**ZFPL1 Zinc finger protein-like 1, Homo sapiens (entries 1 to 280 of 560)**

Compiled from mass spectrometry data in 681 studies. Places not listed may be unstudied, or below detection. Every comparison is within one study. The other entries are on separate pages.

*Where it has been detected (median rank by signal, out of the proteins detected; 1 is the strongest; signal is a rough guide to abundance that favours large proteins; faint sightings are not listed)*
* BE(2)-C cells; rank 580 of 7400 (1 study)
* NCI-H660 cells; rank 840 of 9500 (1 study)
* induced hepatocytes; rank 770 of 5900 (1 study)
* cultured adipocytes; rank 830 of 6000 (1 study)
* SW1463 cells; rank 1200 of 8600 (1 study)
* SCC-25 cells; rank 720 of 3300 (1 study)
* prostate cancer organoids; rank 1100 of 7100 (1 study)
* VL-17A cells; rank 1000 of 6100 (1 study)
* articular chondrocytes; rank 1100 of 7200 (1 study)
* JHOC-5 cells; rank 1200 of 6900 (2 studies, 970 to 1400)
* LX-2 cells; rank 1300 of 7300 (2 studies, 980 to 1600)
* OVSAHO cells; rank 1100 of 5000 (1 study)
* ES-2 cells; rank 1100 of 4800 (1 study)
* jejunal enterocytes; rank 1300 of 6200 (1 study)
* NIH:OVCAR-3 cells; rank 1200 of 4900 (1 study)
* H460 cells; rank 1400 of 6500 (1 study)
* OV231 cells; rank 1500 of 7200 (1 study)
* KURAMOCHI cells; rank 1300 of 5100 (1 study)
* cerebrospinal fluid; rank 560 of 920 (3 studies, 540 to 970)
* OECM-1 cells; rank 1500 of 6700 (1 study)
* placenta barrier model; rank 1600 of 7000 (1 study)
* H441 cells; rank 1600 of 7700 (2 studies)
* jejunal enteroids; rank 1600 of 6700 (1 study)
* QBI-293 cells; rank 1600 of 7000 (1 study)
* prostate tumor orthograft (Homo sapiens with Mus musculus); rank 1000 of 3000 (1 study)
* trophectoderm-like cells; rank 1800 of 8600 (1 study)
* A431 cells; rank 1700 of 7900 (3 studies, 1500 to 3100)
* SQ20B cells; rank 1100 of 3200 (1 study)
* telencephalic organoids; rank 1500 of 5900 (1 study)
* bladder cancer cell lines; rank 1400 of 4900 (1 study)
* fibroblasts; rank 1700 of 6800 (5 studies, 1100 to 4600)
* CD4+ T cells; rank 1800 of 7700 (1 study)
* kidney endothelial cells; rank 1900 of 8500 (1 study)
* valve interstitial cells; rank 1800 of 7600 (1 study)
* CaOV3 cells; rank 1500 of 5000 (1 study)
* lung adenocarcinoma cells; rank 1800 of 7100 (2 studies, 1200 to 2400)
* anterior lens capsule; rank 1600 of 5500 (1 study)
* colorectal cancer organoids; rank 1800 of 6400 (1 study)
* PEO1 cells; rank 1800 of 6300 (1 study)
* lung endothelial cells; rank 2000 of 8500 (1 study)
* EA.hy926 cells; rank 2000 of 7900 (2 studies, 1800 to 2100)
* skin fibroblasts; rank 1600 of 5000 (4 studies, 1100 to 2400)
* Panc-1 cells; rank 1800 of 6600 (5 studies, 1100 to 2700)
* cardiac endothelial cells; rank 2100 of 8400 (1 study)
* jejunal mucosa; rank 1800 of 6400 (1 study)
* aortic endothelial cells; rank 2100 of 8600 (1 study)
* myotubes; rank 1600 of 4800 (1 study)
* PC-3 cells; rank 1900 of 6900 (7 studies, 1200 to 4900)
* hTERT-BJ-5ta fibroblasts; rank 1100 of 2300 (1 study)
* SU.86.86 cells; rank 2100 of 7900 (1 study)
* blood outgrowth endothelial cells; rank 2200 of 8300 (1 study)
* brain endothelial cells; rank 2200 of 8500 (1 study)
* H4 cells; rank 1700 of 5100 (1 study)
* medulloblastoma tumor; rank 2200 of 8300 (1 study)
* liver endothelial cells; rank 2200 of 8400 (1 study)
* JSQ-3 cells; rank 1400 of 3300 (1 study)
* NCI-H292 cells; rank 1100 of 2000 (1 study)
* neural stem cells; rank 2200 of 8400 (2 studies, 1200 to 3300)
* JeKo-1 cells; rank 1800 of 5500 (1 study)
* amniotic fluid cells; rank 1300 of 2700 (1 study)
* NUGC-4 cells; rank 1200 of 2300 (1 study)
* VCaP cells; rank 2000 of 6300 (2 studies, 1300 to 2600)
* granulosa cells; rank 1700 of 4600 (3 studies, 1300 to 3200)
* iPSC-derived dopaminergic neurons; rank 2400 of 8800 (1 study)
* DAOY cells; rank 2000 of 5900 (2 studies, 1900 to 2000)
* T47D cells; rank 1900 of 5600 (5 studies, 1600 to 3200)
* mesenchymal stem cells; rank 2100 of 6800 (3 studies, 1800 to 3900)
* OVCAR-3 cells; rank 2400 of 8700 (2 studies, 1000 to 3800)
* neural progenitor cells; rank 2200 of 7300 (3 studies, 1700 to 2400)
* Merkel cell carcinoma xenograft tumor (Homo sapiens with Mus musculus); rank 2700 of 11000 (1 study)
* LP-1 cells; rank 2400 of 8100 (1 study)
* BxPC-3 cells; rank 1500 of 3400 (2 studies)
* iPSC-derived midbrain dopaminergic neurons; rank 2200 of 6800 (2 studies, 1700 to 2700)
* MCF-7 cells; rank 2100 of 6400 (21 studies, middle half 1900 to 2800)
* platelets; rank 1600 of 3500 (2 studies, 740 to 2400)
* RPMI-8226 cells; rank 2100 of 6200 (2 studies, 2000 to 2300)
* glioma stem cells; rank 2300 of 7000 (3 studies, 2200 to 4900)
* intestinal organoid monolayers (Homo sapiens with microbial community); rank 2200 of 6300 (1 study)
* ovarian tumor; rank 2300 of 7300 (3 studies, 2200 to 3300)
* HSC-6 cells; rank 1600 of 3200 (1 study)
* OPM-2 cells; rank 2500 of 8100 (1 study)
* Calu-3 cells; rank 2400 of 7400 (2 studies, 2200 to 2600)
* peripheral blood leukocytes; rank 1800 of 4100 (1 study)
* Kasumi-1 cells; rank 1900 of 4500 (1 study)
* TT cells; rank 2600 of 8100 (1 study)
* SW1710 cells; rank 1400 of 2500 (1 study)
* OE33 cells; rank 1900 of 4600 (2 studies, 1800 to 2100)
* IGROV1 cells; rank 2100 of 5200 (1 study)
* glioblastoma primary cells; rank 1600 of 3200 (1 study)
* lung tumor; rank 2300 of 6600 (3 studies, 2100 to 3200)
* RH36 cells; rank 1900 of 4300 (1 study)
* ECRF24 cells; rank 1700 of 3300 (1 study)
* umbilical vein endothelial cells; rank 2200 of 5900 (3 studies, 1400 to 2400)
* BT-549 cells; rank 2100 of 5200 (2 studies, 1900 to 2300)
* HT-1080 cells; rank 2700 of 8200 (3 studies, 1300 to 3000)
* prostate cancer cells; rank 2700 of 8400 (2 studies, 2300 to 3200)
* SCC61 cells; rank 1700 of 3300 (1 study)
* blood; rank 1700 of 3400 (1 study)
* gastric cancer cell lines; rank 2600 of 7500 (1 study)
* LGG275 astrocytoma cells; rank 2200 of 5300 (1 study)
* THP-1 macrophages; rank 2200 of 5500 (5 studies, 1800 to 4500)
* C-28/I2 cells; rank 1900 of 3800 (1 study)
* BT-474 cells; rank 2300 of 5800 (4 studies, 670 to 3100)
* LS180 cells; rank 3100 of 11000 (1 study)
* gingival fibroblasts (Homo sapiens with Human alphaherpesvirus 1); rank 2200 of 5200 (1 study)
* MRC-5 cells (Homo sapiens with Simian adenovirus Y25 with Severe acute respiratory syndrome coronavirus 2); rank 2300 of 5900 (1 study)
* BT40 cells; rank 2100 of 4600 (1 study)
* GAMG cells; rank 2500 of 7000 (2 studies, 2100 to 2900)
* A549 cells; rank 2500 of 6500 (17 studies, middle half 2100 to 3100)
* SK-OV-3 cells; rank 2100 of 4900 (2 studies, 1600 to 2600)
* induced pluripotent stem cells; rank 2700 of 7800 (13 studies, middle half 2400 to 3600)
* KYSE-270 cells; rank 2800 of 8300 (1 study)
* neurons; rank 2300 of 5800 (1 study)
* EBC-1 cells; rank 2600 of 7100 (1 study)
* HK-2 cells; rank 2100 of 4600 (2 studies, 1100 to 3100)
* OV81.2 cells; rank 2600 of 7200 (1 study)
* CuFi-5 cells; rank 1900 of 3700 (1 study)
* HSMM-C3 cells; rank 2000 of 4100 (1 study)
* primary hepatocytes; rank 2300 of 5400 (2 studies, 1900 to 2700)
* colorectal tumor; rank 3100 of 10000 (1 study)
* differentiated neural progenitor cells; rank 2400 of 5900 (1 study)
* pancreatic stellate cells; rank 2000 of 4200 (1 study)
* dermal fibroblasts; rank 2400 of 5700 (8 studies, middle half 1900 to 2700)
* UM-UC-3 cells; rank 2000 of 4100 (2 studies, 1900 to 2200)
* MRC-5 cells; rank 2400 of 5900 (1 study)
* iPSC-derived astrocytes; rank 2600 of 6800 (4 studies, 1900 to 3800)
* U2OS cells; rank 2200 of 5000 (15 studies, middle half 1900 to 3600)
* U-87 MG cells; rank 2800 of 7900 (2 studies, 2300 to 3300)
* A549 cells (Homo sapiens with Influenza B virus); rank 2300 of 5300 (1 study)
* Caki-2 cells; rank 1800 of 3300 (1 study)
* OVCAR-8 cells; rank 2500 of 6300 (2 studies, 1400 to 3600)
* microglia; rank 2700 of 7200 (1 study)
* Capan-2 cells; rank 2200 of 4900 (1 study)
* lung; rank 3000 of 8800 (3 studies, 2800 to 3300)
* A549 cells (Homo sapiens with Human adenovirus C serotype 5); rank 2400 of 5600 (1 study)
* Caki-1 cells; rank 1900 of 3400 (1 study)
* colon; rank 2200 of 4800 (3 studies, 1800 to 3700)
* differentiated neurons; rank 1800 of 3200 (1 study)
* double-positive cells; rank 2500 of 5800 (1 study)
* N/TERT-1 keratinocytes; rank 2700 of 6900 (1 study)
* SK-MEL-28 cells; rank 2700 of 7000 (2 studies, 1600 to 3800)
* KM12C cells; rank 2700 of 6800 (1 study)
* HPAF-II cells; rank 2000 of 3800 (2 studies, 1700 to 2300)
* HepG2 cells; rank 2600 of 6400 (18 studies, middle half 2200 to 3000)
* NLF cells; rank 2000 of 3600 (1 study)
* SW480 cells; rank 2800 of 7400 (6 studies, 2000 to 4200)
* Calu-3 cells (Homo sapiens with Severe acute respiratory syndrome coronavirus 2); rank 2800 of 7400 (4 studies, 2100 to 4600)
* VM-Cub-1 cells; rank 1600 of 2400 (1 study)
* monocyte-derived macrophages; rank 2500 of 5700 (7 studies, 970 to 3900)
* MDA-MB-231 cells; rank 2300 of 4800 (26 studies, middle half 1700 to 2800)
* patient-derived glioblastoma cells; rank 2100 of 4100 (1 study)
* Huh7 cells; rank 2900 of 7500 (8 studies, middle half 2400 to 3300)
* SU-DIPGXIII cells; rank 1700 of 2600 (1 study)
* bronchial epithelial cells (Homo sapiens with Severe acute respiratory syndrome-related coronavirus); rank 2400 of 5400 (1 study)
* bronchial epithelial cells; rank 2500 of 5500 (1 study)
* exocrine pancreas; rank 2700 of 6700 (1 study)
* stem cell-derived islets; rank 2300 of 4700 (1 study)
* HPNE cells; rank 2400 of 4900 (1 study)
* medulloblastoma; rank 2900 of 7700 (2 studies, 2100 to 3800)
* bone marrow plasma cells; rank 2400 of 4900 (2 studies, 2100 to 2600)
* endothelial cells; rank 2200 of 4300 (1 study)
* skin organoid epidermis; rank 2800 of 7100 (1 study)
* 22Rv1 cells; rank 2400 of 5100 (6 studies, 1300 to 3700)
* lentoid bodies; rank 3200 of 8700 (1 study)
* HEK293A cells; rank 2300 of 4400 (1 study)
* A549 cells (Homo sapiens with Influenza A virus); rank 2900 of 7100 (2 studies, 2500 to 3200)
* LNCaP cells; rank 2700 of 6300 (5 studies, 1700 to 3000)
* keratinocytes; rank 2200 of 4200 (3 studies, 1900 to 2700)
* pancreatic ductal adenocarcinoma xenograft (Homo sapiens with Mus musculus); rank 1800 of 2800 (1 study)
* HFF-1 cells; rank 2800 of 6500 (2 studies, 2700 to 2800)
* Caco-2 cells; rank 2500 of 5200 (3 studies, 2300 to 3300)
* cytotrophoblast progenitor cells; rank 1900 of 2900 (1 study)
* cerebral organoids; rank 3000 of 7500 (3 studies, 1400 to 3500)
* adipose-derived stem cells; rank 1900 of 3100 (1 study)
* hTERT RPE-1 cells; rank 3100 of 7800 (2 studies, 3000 to 3100)
* low-grade serous ovarian carcinoma cell lines; rank 2600 of 5500 (1 study)
* organotypic epidermis; rank 2800 of 6700 (1 study)
* CD8+ CAR-T cells; rank 2800 of 6400 (1 study)
* SCaBER cells; rank 2600 of 5400 (1 study)
* DLD-1 cells; rank 2400 of 4600 (7 studies, 1200 to 3900)
* endothelial colony forming cells; rank 3200 of 8300 (1 study)
* SK-N-SH cells (Homo sapiens with Severe acute respiratory syndrome coronavirus 2); rank 2400 of 4600 (1 study)
* liver; rank 2600 of 5400 (6 studies, 2100 to 4400)
* Hep3B2.1-7 cells; rank 2900 of 6600 (1 study)
* NBL-S cells; rank 2200 of 3900 (1 study)
* KM12 cells; rank 2900 of 6700 (1 study)
* SW620 cells; rank 2900 of 6700 (4 studies, 1900 to 3500)
* sperm; rank 2500 of 5000 (3 studies, 830 to 3000)
* mature monocyte-derived dendritic cells (Homo sapiens with human herpesvirus 1); rank 2200 of 3800 (1 study)
* bronchial epithelial cells (Homo sapiens with Severe acute respiratory syndrome coronavirus 2); rank 2600 of 5400 (1 study)
* iPSC-derived myoblasts; rank 2700 of 5700 (1 study)
* neuroepithelial stem cells; rank 2000 of 3200 (1 study)
* K029A cells; rank 2900 of 6600 (1 study)
* MDA-MB-468 cells; rank 2700 of 5600 (3 studies, 2300 to 3400)
* A375 cells; rank 2900 of 6800 (7 studies, 2900 to 4700)
* SNU-C5 cells (Homo sapiens with Escherichia coli); rank 3400 of 9100 (1 study)
* Huh7 cells (Homo sapiens with Severe acute respiratory syndrome coronavirus 2); rank 2800 of 5900 (2 studies, 2000 to 3500)
* iPSC-derived macrophages; rank 2600 of 5300 (3 studies, 2400 to 2800)
* MO3.13 cells; rank 2000 of 3200 (1 study)
* KM12SM cells; rank 3000 of 6700 (1 study)
* placental villi (Homo sapiens with Zika virus); rank 2100 of 3200 (1 study)
* bone marrow mesenchymal stromal cells; rank 2800 of 5800 (1 study)
* MIA PaCa-2 cells; rank 2800 of 6000 (4 studies, 2400 to 3300)
* meibomian gland carcinoma cells; rank 2200 of 3800 (1 study)
* SW480 and SW620 cells; rank 2200 of 3700 (1 study)
* pancreatic islets; rank 2800 of 5800 (2 studies, 2700 to 2800)
* pancreatic cancer cell lines; rank 2200 of 3500 (1 study)
* HK-2 cells (Homo sapiens with Severe acute respiratory syndrome coronavirus 2); rank 2400 of 4300 (1 study)
* SW48 cells; rank 2100 of 3400 (1 study)
* perirhinal cortex; rank 2600 of 4900 (1 study)
* transplanted colon organoids; rank 3000 of 6700 (1 study)
* HCT-15 cells; rank 2800 of 5900 (2 studies, 1800 to 3800)
* T2 cells; rank 2500 of 4700 (1 study)
* HaCaT cells; rank 3400 of 8400 (3 studies, 710 to 4800)
* HUVEC-CS cells; rank 2800 of 5900 (1 study)
* AsPC-1 cells; rank 2700 of 5300 (2 studies, 2200 to 3200)
* DU145 cells; rank 2900 of 6000 (1 study)
* NCI-H1975 cells; rank 3300 of 7900 (1 study)
* hepatic stellate cells; rank 3000 of 6400 (1 study)
* HEK293 cells; rank 3200 of 7200 (24 studies, middle half 2600 to 3600)
* placental villi; rank 2100 of 3200 (1 study)
* A549 cells (Homo sapiens with Severe acute respiratory syndrome coronavirus 2); rank 2500 of 4500 (3 studies, 2200 to 3600)
* Hs 578T cells; rank 2800 of 5800 (1 study)
* bone marrow mesenchymal stem cells; rank 2400 of 4000 (1 study)
* ARPE-19 cells; rank 3000 of 6600 (2 studies, 1900 to 4200)
* RPTEC/TERT1 cells; rank 2400 of 4000 (1 study)
* HUVEC; rank 3000 of 6500 (5 studies, 1400 to 3600)
* head and neck squamous cell carcinoma tumor; rank 3600 of 9200 (1 study)
* LPS141 cells; rank 3100 of 6600 (1 study)
* THP-1 cells; rank 3000 of 6100 (5 studies, 2600 to 3900)
* SNU-C5 cells; rank 3400 of 8000 (1 study)
* NCI-H1650 cells; rank 2200 of 3300 (1 study)
* induced neurons; rank 3500 of 8700 (2 studies, 2800 to 4300)
* MCF7 and T47D cells; rank 3300 of 7400 (1 study)
* iPSC-derived cardiomyocytes; rank 3000 of 6400 (4 studies, 1500 to 3800)
* AMO-1 cells; rank 2800 of 5300 (1 study)
* 1321N1 cells; rank 4000 of 11000 (1 study)
* enteroids; rank 3000 of 6300 (1 study)
* colorectal adenoma; rank 3000 of 6300 (2 studies, 2600 to 3400)
* acute myeloid leukemia cells; rank 2500 of 4300 (1 study)
* A549 cells (Homo sapiens with Simian adenovirus Y25 with Severe acute respiratory syndrome coronavirus 2); rank 3100 of 6400 (1 study)
* SK-N-BE(2) cells; rank 3100 of 6600 (2 studies, 2900 to 3400)
* hESC-derived organoids; rank 3300 of 7200 (1 study)
* cultured cancer cells; rank 3600 of 8300 (1 study)
* diffuse intrinsic pontine glioma cells; rank 2300 of 3300 (1 study)
* pluripotent stem cells; rank 2900 of 5600 (1 study)
* hepatocytes; rank 2600 of 4200 (2 studies, 1800 to 3300)
* astrocytes (Homo sapiens with Human immunodeficiency virus 1 with Severe acute respiratory syndrome coronavirus 2); rank 2900 of 5600 (1 study)
* COR-L24 cells; rank 3600 of 8500 (1 study)
* 2102Ep cells; rank 2200 of 3200 (1 study)
* HCCLM3 cells; rank 3000 of 5800 (1 study)
* SK-N-BE(2) cells (Homo sapiens with Human alphaherpesvirus 3); rank 3000 of 5600 (1 study)
* SK-HEP-1 cells; rank 2400 of 3600 (1 study)
* brain microvascular endothelial cells; rank 3200 of 6500 (2 studies, 2300 to 4100)
* astrocytes; rank 3000 of 5600 (1 study)
* QH cells; rank 2400 of 3500 (1 study)
* OCI-AML3 cells; rank 2600 of 4300 (1 study)
* colon mucosa; rank 2700 of 4600 (2 studies, 2400 to 3100)
* 143B cells; rank 2700 of 4500 (1 study)
* astrocytes (Homo sapiens with Severe acute respiratory syndrome coronavirus 2); rank 3000 of 5600 (1 study)
* ACHN cells; rank 2400 of 3400 (1 study)
* LS174T cells; rank 2800 of 4700 (2 studies, 1900 to 3700)
* A2780 cells; rank 3500 of 7600 (2 studies, 1700 to 5400)
* MDA-MB-415 cells; rank 2600 of 4000 (1 study)
* chronic lymphocytic leukemia cells; rank 2600 of 4000 (2 studies)
* BJ-5ta cells; rank 3300 of 6400 (1 study)
* KMS-34 cells; rank 2800 of 4700 (1 study)
* N/TERT keratinocytes; rank 2800 of 4700 (1 study)
* Tig120 fibroblasts; rank 2400 of 3500 (1 study)
* RD cells; rank 3600 of 7700 (2 studies, 2500 to 4700)
* MV4-11 cells; rank 3500 of 7400 (3 studies, 3400 to 4300)
* HT-29 cells; rank 3500 of 7500 (5 studies, 1400 to 4600)
* ERα-CALUX cells; rank 2800 of 4700 (1 study)
* HEL cells; rank 3000 of 5500 (1 study)
* rectal cancer; rank 2600 of 4000 (1 study)
* leukemic stem/progenitor cells; rank 3600 of 7800 (1 study)
* monocyte-derived mature dendritic cells (Homo sapiens with Human alphaherpesvirus 1); rank 2600 of 3900 (1 study)
* 293T cells; rank 3600 of 7600 (1 study)
* neuroblastoma cells; rank 2600 of 3800 (1 study)
* iPSC-derived neurons; rank 3600 of 7500 (4 studies, 2000 to 4300)